# ZMO1504 (Stringent starvation protein B) in Zymomonas mobilis

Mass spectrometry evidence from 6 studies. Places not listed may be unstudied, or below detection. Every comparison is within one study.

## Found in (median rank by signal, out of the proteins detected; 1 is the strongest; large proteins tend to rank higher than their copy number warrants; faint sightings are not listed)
cultured cells | rank 640 of 1500 (6 studies, 560 to 920)

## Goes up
Zymomonas mobilis ZM4 cultures grown anaerobically | 100% hydrolysate vs minimal medium | 1.6-fold (n=3)

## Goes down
cell pellets of Zymomonas mobilis ZM4 expressing Caulobacter crescentus glycosyl hydrolase GH3 | cellobiose-adapted growth vs glucose growth | 1.8-fold (n=3)
extracellular fraction (culture supernatant) of Zymomonas mobilis ZM4 expressing Caulobacter crescentus glycosyl hydrolase GH3 | cellobiose-adapted growth vs glucose growth | 1.8-fold (n=3)
anaerobic minimal-medium cultures of Zymomonas mobilis ZM4 grown on glucose | 6 h vs first sample during ammonium-limited shift to N2 fixation | 1.5-fold (n=3)